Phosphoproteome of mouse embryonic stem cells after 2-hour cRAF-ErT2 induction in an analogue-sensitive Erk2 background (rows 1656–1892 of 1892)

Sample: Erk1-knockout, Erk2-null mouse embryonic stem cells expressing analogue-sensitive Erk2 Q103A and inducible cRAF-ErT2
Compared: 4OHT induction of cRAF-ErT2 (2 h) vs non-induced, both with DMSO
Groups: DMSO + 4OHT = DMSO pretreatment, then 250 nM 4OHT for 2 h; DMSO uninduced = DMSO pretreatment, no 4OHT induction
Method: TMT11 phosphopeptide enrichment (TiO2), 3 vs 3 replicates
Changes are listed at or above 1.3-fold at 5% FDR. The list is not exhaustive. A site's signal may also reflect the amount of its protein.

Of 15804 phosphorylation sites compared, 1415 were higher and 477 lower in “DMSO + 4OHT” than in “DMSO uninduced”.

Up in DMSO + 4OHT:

| gene | residue | accession | protein | factor |
| --- | --- | --- | --- | --- |
| Arhgap11a | S758 | Q80Y19 | Rho GTPase-activating protein 11A | 1.5× |
| Ets2 | S300 | P15037 | Protein C-ets-2 | 1.5× |
| Mib2 | S251 | Q8R516 | E3 ubiquitin-protein ligase MIB2 | 1.5× |
| Lire1 | S29 | P11260 | LINE-1 retrotransposable element ORF1 protein | 1.5× |
| Nck1 | S85 | Q99M51 | SH2/SH3 adapter protein Nck1 | 1.5× |
| Fgd1 | T710 | P52734 | FYVE, RhoGEF and PH domain-containing protein 1 | 1.5× |
| Thrap3 | S695 | Q569Z6 | Thyroid hormone receptor-associated protein 3 | 1.5× |
| Map3k3 | S340 | Q61084 | Mitogen-activated protein kinase kinase kinase 3 | 1.5× |
| PUM1 | S709 | Q14671 | Pumilio homolog 1 | 1.5× |
| Tlk2 | S150 | O55047 | Serine/threonine-protein kinase tousled-like 2 | 1.5× |
| Rbbp8 | S233 | Q80YR6 | DNA endonuclease RBBP8 | 1.5× |
| Triobp | S2011 | Q99KW3 | TRIO and F-actin-binding protein | 1.5× |
| Cdv3 | S95 | Q4VAA2 | Protein CDV3 | 1.5× |
| Zic5 | S559 | Q7TQ40 | Zinc finger protein ZIC 5 | 1.5× |
| RPL24 | T83 | P83731 | Large ribosomal subunit protein eL24 | 1.5× |
| Kif4 | S1002 | P33174 | Chromosome-associated kinesin KIF4 | 1.5× |
| Gigyf1 | S24 | Q99MR1 | GRB10-interacting GYF protein 1 | 1.5× |
| Alg13 | S440 | Q9D8C3 | UDP-N-acetylglucosamine transferase subunit ALG13 | 1.5× |
| Ssh1 | S607 | Q76I79 | Protein phosphatase Slingshot homolog 1 | 1.5× |
| Kmt2a | S740 | P55200 | Histone-lysine N-methyltransferase 2A | 1.5× |
| Rsl1d1 | S326 | Q8BVY0 | Ribosomal L1 domain-containing protein 1 | 1.5× |
| Pnn | S66 | O35691 | Pinin | 1.5× |
| Eps8l2 | S458 | Q99K30 | Epidermal growth factor receptor kinase substrate 8-like protein 2 | 1.5× |
| Irf2bp1 | S436 | Q8R3Y8 | Interferon regulatory factor 2-binding protein 1 | 1.5× |
| Srgap2 | S206 | Q91Z67 | SLIT-ROBO Rho GTPase-activating protein 2 | 1.5× |
| Dennd2b | S446 | Q924W7 | DENN domain-containing protein 2B | 1.5× |
| Parg | S135 | O88622 | Poly(ADP-ribose) glycohydrolase | 1.5× |
| Ubxn2b | S56 | Q0KL01 | UBX domain-containing protein 2B | 1.5× |
| Snta1 | S187 | Q61234 | Alpha-1-syntrophin | 1.5× |
| Znf462 | T1350 | B1AWL2 | Zinc finger protein 462 | 1.5× |
| Ttc4 | S237 | Q8R3H9 | Tetratricopeptide repeat protein 4 | 1.5× |
| Ddx27 | T720 | Q921N6 | Probable ATP-dependent RNA helicase DDX27 | 1.5× |
| Arid2 | S635 | E9Q7E2 | AT-rich interactive domain-containing protein 2 | 1.5× |
| Mex3a | S462 | G3UYU0 | Mex3 RNA binding family member A | 1.5× |
| St14 | S13 | P56677 | Suppressor of tumorigenicity 14 protein homolog | 1.5× |
| Epb41 | S87 | P48193 | Protein 4.1 | 1.5× |
| Epb41l2 | S555 | O70318 | Band 4.1-like protein 2 | 1.5× |
| Supt20h | S520 | Q7TT00 | Transcription factor SPT20 homolog | 1.5× |
| Pi4k2a | S51 | Q2TBE6 | Phosphatidylinositol 4-kinase type 2-alpha | 1.5× |
| ATL1 | S10 | Q8WXF7 | Atlastin-1 | 1.5× |
| Dab2ip | S895 | Q3UHC7 | Disabled homolog 2-interacting protein | 1.5× |
| Gab1 | T391 | Q9QYY0 | GRB2-associated-binding protein 1 | 1.5× |
| Arhgap19 | S468 and/or T476 | Q8BRH3 | Rho GTPase-activating protein 19 | 1.5× |
| Map4 | S254 | P27546 | Microtubule-associated protein 4 | 1.5× |
| Whamm | S787 | Q571B6 | WASP homolog-associated protein with actin, membranes and microtubules | 1.5× |
| Rif1 | S1528 | Q6PR54 | Telomere-associated protein RIF1 | 1.5× |
| Hdgfl2 | S450 | Q3UMU9 | Hepatoma-derived growth factor-related protein 2 | 1.5× |
| Abl2 | S788 | Q4JIM5 | Tyrosine-protein kinase ABL2 | 1.5× |
| Clasrp | S541 | Q8CFC7 | CLK4-associating serine/arginine rich protein | 1.5× |
| Cic | S2275 | Q924A2 | Protein capicua homolog | 1.5× |
| Arhgap11a | S284 | Q80Y19 | Rho GTPase-activating protein 11A | 1.5× |
| Top2a | S1448 | Q01320 | DNA topoisomerase 2-alpha | 1.5× |
| Plec | S4389 | Q9QXS1 | Plectin | 1.5× |
| Marcks | S140 | P26645 | Myristoylated alanine-rich C-kinase substrate | 1.5× |
| Arhgap21 | S478 | Q6DFV3 | Rho GTPase-activating protein 21 | 1.5× |
| Prrc2c | S1236 | Q3TLH4 | Protein PRRC2C | 1.5× |
| Tasor | Y633 | Q69ZR9 | Protein TASOR | 1.5× |
| RAP1GAP | S484 | P47736 | Rap1 GTPase-activating protein 1 | 1.5× |
| Aff4 | S831 | Q9ESC8 | AF4/FMR2 family member 4 | 1.5× |
| Tp53bp2 | S410 | Q8CG79 | Apoptosis-stimulating of p53 protein 2 | 1.5× |
| Tnfaip3 | S571 | Q60769 | Tumor necrosis factor alpha-induced protein 3 | 1.5× |
| PABPC1/PABPC3 | T631 | P11940 | Polyadenylate-binding protein 1 | 1.5× |
| Ubr4 | S178 | A2AN08 | E3 ubiquitin-protein ligase UBR4 | 1.5× |
| CPEB4 | S97 | Q17RY0 | Cytoplasmic polyadenylation element-binding protein 4 | 1.5× |
| Plekha7 | S482 | Q3UIL6 | Pleckstrin homology domain-containing family A member 7 | 1.5× |
| Pitpnc1 | S274 | Q8K4R4 | Cytoplasmic phosphatidylinositol transfer protein 1 | 1.5× |
| PCBP1 | S190 | Q15365 | Poly(rC)-binding protein 1 | 1.5× |
| Mtmr7 | S601 | Q9Z2C9 | Phosphatidylinositol-3-phosphate phosphatase MTMR7 | 1.5× |
| Prrc2b | S415 | Q7TPM1 | Protein PRRC2B | 1.5× |
| MAP2K1/MAP2K2 | S222 | Q02750 | Dual specificity mitogen-activated protein kinase kinase 1 | 1.5× |
| Cpsf1 | T734 | Q9EPU4 | Cleavage and polyadenylation specificity factor subunit 1 | 1.5× |
| Akap8 | S72 | Q9DBR0 | A-kinase anchor protein 8 | 1.5× |
| Rtn4 | S186 | Q99P72 | Reticulon-4 | 1.5× |
| Ric1 | T991 | Q69ZJ7 | Guanine nucleotide exchange factor subunit RIC1 | 1.5× |
| Rasgrp2 | S565 | Q9QUG9 | RAS guanyl-releasing protein 2 | 1.5× |
| Map1b | S1778 | P14873 | Microtubule-associated protein 1B | 1.5× |
| Ccdc88c | S1419 | Q6VGS5 | Protein Daple | 1.5× |
| Kif18b | S558 and/or S561 | Q6PFD6 | Kinesin-like protein KIF18B | 1.5× |
| Mki67 | S404 | E9PVX6 | Proliferation marker protein Ki-67 | 1.5× |
| Wdcp | S460 | Q6NV72 | WD repeat and coiled-coil-containing protein | 1.5× |
| Ppp1r10 | S313 | Q80W00 | Serine/threonine-protein phosphatase 1 regulatory subunit 10 | 1.5× |
| Rps6kb2 | S417 | Q9Z1M4 | Ribosomal protein S6 kinase beta-2 | 1.5× |
| Ncapd2 | T1329 | Q8K2Z4 | Condensin complex subunit 1 | 1.5× |
| Cobl | S332 | Q5NBX1 | Protein cordon-bleu | 1.5× |
| Rpl7 | T17 | P14148 | Large ribosomal subunit protein uL30 | 1.5× |
| Huwe1 | S3758 | Q7TMY8 | E3 ubiquitin-protein ligase HUWE1 | 1.5× |
| Eps15l1 | S229 | Q60902 | Epidermal growth factor receptor substrate 15-like 1 | 1.5× |
| Rtn4 | S344 | Q99P72 | Reticulon-4 | 1.5× |
| Nr0b1 | S241 | Q61066 | Nuclear receptor subfamily 0 group B member 1 | 1.5× |
| Senp3 | S102 | Q9EP97 | Sentrin-specific protease 3 | 1.5× |
| Bclaf3 | S307 | A2AG58 | BCLAF1 and THRAP3 family member 3 | 1.5× |
| Setd2 | S707 | E9Q5F9 | Histone-lysine N-methyltransferase SETD2 | 1.5× |
| Reps1 | S272 | O54916 | RalBP1-associated Eps domain-containing protein 1 | 1.5× |
| Tex2 | S265 | Q6ZPJ0 | Testis-expressed protein 2 | 1.5× |
| Msh6 | S79 | P54276 | DNA mismatch repair protein Msh6 | 1.5× |
| Mki67 | S1356 | E9PVX6 | Proliferation marker protein Ki-67 | 1.5× |
| L1td1 | T501 | Q587J6 | LINE-1 type transposase domain-containing protein 1 | 1.5× |
| Coil | T207 | Q5SU73 | Coilin | 1.5× |
| Kmt2a | S2202 | P55200 | Histone-lysine N-methyltransferase 2A | 1.5× |
| Usp36 | T577 | B1AQJ2 | Ubiquitin carboxyl-terminal hydrolase 36 | 1.5× |
| Shroom3 | S1219 | Q9QXN0 | Protein Shroom3 | 1.5× |
| Numa1 | S2029 | E9Q7G0 | Nuclear mitotic apparatus protein 1 | 1.5× |
| Sh3bp1 | S632 | P55194 | SH3 domain-binding protein 1 | 1.5× |
| Anln | T396 | Q8K298 | Anillin | 1.4× |
| Prrc2a | S1217 | Q7TSC1 | Protein PRRC2A | 1.4× |
| Map1b | S1384 | P14873 | Microtubule-associated protein 1B | 1.4× |
| Tjp1 | S1614 | P39447 | Tight junction protein 1 | 1.4× |
| Akap12 | S786 | Q9WTQ5 | A-kinase anchor protein 12 | 1.4× |
| Hdgfl2 | S454 | Q3UMU9 | Hepatoma-derived growth factor-related protein 2 | 1.4× |
| Plekha7 | S478 | Q3UIL6 | Pleckstrin homology domain-containing family A member 7 | 1.4× |
| Crtc2 | S90 | Q3U182 | CREB-regulated transcription coactivator 2 | 1.4× |
| Jpt2 | T76 | Q6PGH2 | Jupiter microtubule associated homolog 2 | 1.4× |
| Nol9 | S93 | Q3TZX8 | Polynucleotide 5'-hydroxyl-kinase NOL9 | 1.4× |
| Cdca3 | T37 | Q99M54 | Cell division cycle-associated protein 3 | 1.4× |
| Map7 | S219 | O88735 | Ensconsin | 1.4× |
| Ect2 | S370 | Q07139 | Protein ECT2 | 1.4× |
| KIAA0930 | S362 | Q3UE31 | Uncharacterized protein KIAA0930 homolog | 1.4× |
| Ncoa3 | S847 | O09000 | Nuclear receptor coactivator 3 | 1.4× |
| Mdc1 | S160 | Q5PSV9 | Mediator of DNA damage checkpoint protein 1 | 1.4× |
| Ift46 | S288 | Q9DB07 | Intraflagellar transport protein 46 homolog | 1.4× |
| Senp7 | S12 | Q8BUH8 | Sentrin-specific protease 7 | 1.4× |
| Usp35 | S929 | M0QWN7 | Ubiquitin carboxyl-terminal hydrolase | 1.4× |
| Ppp1r12a | T596 | Q9DBR7 | Protein phosphatase 1 regulatory subunit 12A | 1.4× |
| Slc4a7 | S976 | Q8BTY2 | Sodium bicarbonate cotransporter 3 | 1.4× |
| Sec31a | S801 | Q3UPL0 | Protein transport protein Sec31A | 1.4× |
| Ska3 | T189 and/or T202 | Q8C263 | SKA complex subunit 3 | 1.4× |
| Nup133 | S37 | Q8R0G9 | Nuclear pore complex protein Nup133 | 1.4× |
| Nol9 | S88 | Q3TZX8 | Polynucleotide 5'-hydroxyl-kinase NOL9 | 1.4× |
| Pan2 | T1187 | Q8BGF7 | PAN2-PAN3 deadenylation complex catalytic subunit Pan2 | 1.4× |
| Wdtc1 | S511 | Q80ZK9 | WD and tetratricopeptide repeats protein 1 | 1.4× |
| Dennd1a | S536 | Q8K382 | DENN domain-containing protein 1A | 1.4× |
| Phf3 | S1112 | B2RQG2 | PHD finger protein 3 | 1.4× |
| Wiz | T1549 | O88286 | Protein Wiz | 1.4× |
| Pdpk1 | S38 | Q9Z2A0 | 3-phosphoinositide-dependent protein kinase 1 | 1.4× |
| Rasal2 | S1011 | E9PW37 | RAS protein activator like 2 | 1.4× |
| Mtcl1 | S614 | Q3UHU5 | Microtubule cross-linking factor 1 | 1.4× |
| Pi4k2a | S462 | Q2TBE6 | Phosphatidylinositol 4-kinase type 2-alpha | 1.4× |
| Racgap1 | T576 and/or T577 | Q9WVM1 | Rac GTPase-activating protein 1 | 1.4× |
| Ncapd2 | S1323 | Q8K2Z4 | Condensin complex subunit 1 | 1.4× |
| Ndel1 | S198 | Q9ERR1 | Nuclear distribution protein nudE-like 1 | 1.4× |
| SF3B1 | T203 | O75533 | Splicing factor 3B subunit 1 | 1.4× |
| Tpx2 | S737 | A2APB8 | Targeting protein for Xklp2 | 1.4× |
| Maged1 | S319 | Q9QYH6 | Melanoma-associated antigen D1 | 1.4× |
| Srrm2 | S769 | Q8BTI8 | Serine/arginine repetitive matrix protein 2 | 1.4× |
| Arid2 | S631 | E9Q7E2 | AT-rich interactive domain-containing protein 2 | 1.4× |
| Tln1 | S979 | P26039 | Talin-1 | 1.4× |
| SEPTIN7 | T426 | Q16181 | Septin-7 | 1.4× |
| Araf | S186 | P04627 | Serine/threonine-protein kinase A-Raf | 1.4× |
| Lrrc47 | S293 | Q505F5 | Leucine-rich repeat-containing protein 47 | 1.4× |
| Crtc2 | S70 | Q3U182 | CREB-regulated transcription coactivator 2 | 1.4× |
| Nabp1 | S170 | Q8BGW5 | SOSS complex subunit B2 | 1.4× |
| Top2a | T1501 | Q01320 | DNA topoisomerase 2-alpha | 1.4× |
| Tp53bp1 | S1115 | P70399 | TP53-binding protein 1 | 1.4× |
| Brca2 | S2048 | P97929 | Breast cancer type 2 susceptibility protein homolog | 1.4× |
| Taf5l | S230 | Q91WQ5 | TAF5-like RNA polymerase II p300/CBP-associated factor-associated factor 65 kDa subunit 5L | 1.4× |
| Mis18bp1 | T857 | Q80WQ8 | Mis18-binding protein 1 | 1.4× |
| Plekha7 | S601 | Q3UIL6 | Pleckstrin homology domain-containing family A member 7 | 1.4× |
| Larp4 | S69 | Q8BWW4 | La-related protein 4 | 1.4× |
| Sntb2 | S373 | Q61235 | Beta-2-syntrophin | 1.4× |
| Pcif1 | S144 | P59114 | mRNA (2'-O-methyladenosine-N(6)-)-methyltransferase | 1.4× |
| EPB41L1 | S541 | Q9H4G0 | Band 4.1-like protein 1 | 1.4× |
| Lig1 | S65 | P37913 | DNA ligase 1 | 1.4× |
| Atp7a | S357 | Q64430 | Copper-transporting ATPase 1 | 1.4× |
| Tet2 | T378 | Q4JK59 | Methylcytosine dioxygenase TET2 | 1.4× |
| Peak1 | Y638 | Q69Z38 | Inactive tyrosine-protein kinase PEAK1 | 1.4× |
| Cdca2 | S314 | Q14B71 | Cell division cycle-associated protein 2 | 1.4× |
| Ndrg2 | S342 | Q9QYG0 | Protein NDRG2 | 1.4× |
| Taf1 | S1693 | Q80UV9 | Transcription initiation factor TFIID subunit 1 | 1.4× |
| Apc | S2374 | Q61315 | Adenomatous polyposis coli protein | 1.4× |
| Skic2 | S242 | Q6NZR5 | Superkiller complex protein 2 | 1.4× |
| Troap | S666 | B7ZNG4 | Tastin | 1.4× |
| Pikfyve | T326 | Q9Z1T6 | 1-phosphatidylinositol 3-phosphate 5-kinase | 1.4× |
| Snx2 | S97 | Q9CWK8 | Sorting nexin-2 | 1.4× |
| Araf | T181 | P04627 | Serine/threonine-protein kinase A-Raf | 1.4× |
| COPA | S179 | P53621 | Coatomer subunit alpha | 1.4× |
| Mybbp1a | S1280 | Q7TPV4 | Myb-binding protein 1A | 1.4× |
| Kmt2b | S826 | O08550 | Histone-lysine N-methyltransferase 2B | 1.4× |
| Tanc1 | T208 | Q0VGY8 | Protein TANC1 | 1.4× |
| Dync1li1 | S510 | Q8R1Q8 | Cytoplasmic dynein 1 light intermediate chain 1 | 1.4× |
| Morc3 | S852 | F7BJB9 | MORC family CW-type zinc finger protein 3 | 1.4× |
| RBM39 | Y99 | Q14498 | RNA-binding protein 39 | 1.4× |
| Kmt2d | S2299 | Q6PDK2 | Histone-lysine N-methyltransferase 2D | 1.4× |
| Pou2f1 | S371 | P25425 | POU domain, class 2, transcription factor 1 | 1.4× |
| Arid4a | S679 | F8VPQ2 | AT-rich interactive domain-containing protein 4A | 1.4× |
| ARK2N | S69 | Q96B23 | Protein ARK2N | 1.4× |
| Efr3a | S692 | Q8BG67 | Protein EFR3 homolog A | 1.4× |
| Ercc6l | S980 | Q8BHK9 | DNA excision repair protein ERCC-6-like | 1.4× |
| Dock6 | S878 | Q8VDR9 | Dedicator of cytokinesis protein 6 | 1.4× |
| Sash1 | S718 | P59808 | SAM and SH3 domain-containing protein 1 | 1.4× |
| Tp53bp1 | S763 | P70399 | TP53-binding protein 1 | 1.4× |
| Anln | T392 | Q8K298 | Anillin | 1.4× |
| Rps6ka5 | S853 | Q8C050 | Ribosomal protein S6 kinase alpha-5 | 1.4× |
| Tns3 | S844 | Q5SSZ5 | Tensin-3 | 1.4× |
| Herc1 | S2721 | E9PZP8 | HECT-type E3 ubiquitin transferase | 1.4× |
| N4bp3 | S172 | Q8C7U1 | NEDD4-binding protein 3 | 1.4× |
| CPEB4 | S99 | Q17RY0 | Cytoplasmic polyadenylation element-binding protein 4 | 1.4× |
| Rrp1b | T527 | Q91YK2 | Ribosomal RNA processing protein 1 homolog B | 1.4× |
| Pum2 | T174 | Q80U58 | Pumilio homolog 2 | 1.4× |
| Jund | S253 | P15066 | Transcription factor JunD | 1.4× |
| Mtmr7 | S591 | Q9Z2C9 | Phosphatidylinositol-3-phosphate phosphatase MTMR7 | 1.3× |
| Pdxdc1 | T684 | Q99K01 | Pyridoxal-dependent decarboxylase domain-containing protein 1 | 1.3× |
| Mdc1 | T1290 | Q5PSV9 | Mediator of DNA damage checkpoint protein 1 | 1.3× |
| Bclaf3 | S210 | A2AG58 | BCLAF1 and THRAP3 family member 3 | 1.3× |
| Hirip3 | S96 | Q8BLH7 | HIRA-interacting protein 3 | 1.3× |
| Sugp1 | S407 | Q8CH02 | SURP and G-patch domain-containing protein 1 | 1.3× |
| Phf11 | S170 | A6H5X4 | PHD finger protein 11 | 1.3× |
| COPA | S173 | P53621 | Coatomer subunit alpha | 1.3× |
| Mki67 | T1363 | E9PVX6 | Proliferation marker protein Ki-67 | 1.3× |
| CBLB | S521 | Q13191 | E3 ubiquitin-protein ligase CBL-B | 1.3× |
| Kif13b | S1512 | A0A286YCV9 | Kinesin family member 13B | 1.3× |
| Crtc2 | S86 | Q3U182 | CREB-regulated transcription coactivator 2 | 1.3× |
| Lrp2 | S4577 | A2ARV4 | Low-density lipoprotein receptor-related protein 2 | 1.3× |
| Gle1 | S370 | Q8R322 | mRNA export factor GLE1 | 1.3× |
| Sipa1l1 | S1547 | Q8C0T5 | Signal-induced proliferation-associated 1-like protein 1 | 1.3× |
| Bptf | S1302 | A2A654 | Bromodomain PHD finger transcription factor | 1.3× |
| Cep164 | S1357 | Q5DU05 | Centrosomal protein of 164 kDa | 1.3× |
| Luzp1 | S982 | Q8R4U7 | Leucine zipper protein 1 | 1.3× |
| Cdc23 | T582 | Q8BGZ4 | Cell division cycle protein 23 homolog | 1.3× |
| ANKRD28 | T1009 | O15084 | Serine/threonine-protein phosphatase 6 regulatory ankyrin repeat subunit A | 1.3× |
| Arhgap17 | T730 | Q3UIA2 | Rho GTPase-activating protein 17 | 1.3× |
| Eps8l2 | S217 | Q99K30 | Epidermal growth factor receptor kinase substrate 8-like protein 2 | 1.3× |
| Myc | T73 | P01108 | Myc proto-oncogene protein | 1.3× |
| Retreg3 | S26 | Q9CQV4 | Reticulophagy regulator 3 | 1.3× |
| Rere | S1258 | Q80TZ9 | Arginine-glutamic acid dipeptide repeats protein | 1.3× |
| Recql4 | S241 | Q75NR7 | ATP-dependent DNA helicase Q4 | 1.3× |
| Pbk | T9 | Q9JJ78 | Lymphokine-activated killer T-cell-originated protein kinase | 1.3× |
| Ankhd1 | S1669 | E9PUR0 | Ankyrin repeat and KH domain containing 1 | 1.3× |
| Snx2 | T101 | Q9CWK8 | Sorting nexin-2 | 1.3× |
| Cdca2 | S315 | Q14B71 | Cell division cycle-associated protein 2 | 1.3× |
| Jund | S249 | P15066 | Transcription factor JunD | 1.3× |
| Pard3 | S695 | Q99NH2 | Partitioning defective 3 homolog | 1.3× |
| Larp1 | S824 | Q6ZQ58 | La-related protein 1 | 1.3× |
| RPL24 | S86 | P83731 | Large ribosomal subunit protein eL24 | 1.3× |
| Sipa1l1 | S1543 | Q8C0T5 | Signal-induced proliferation-associated 1-like protein 1 | 1.3× |
| Ctdspl2 | S165 | Q8BG15 | CTD small phosphatase-like protein 2 | 1.3× |
| TMEM94 | S801 | Q12767 | Transmembrane protein 94 | 1.3× |
| Srsf11 | S2 and/or S3 | E9Q6E5 | Serine and arginine-rich splicing factor 11 | 1.3× |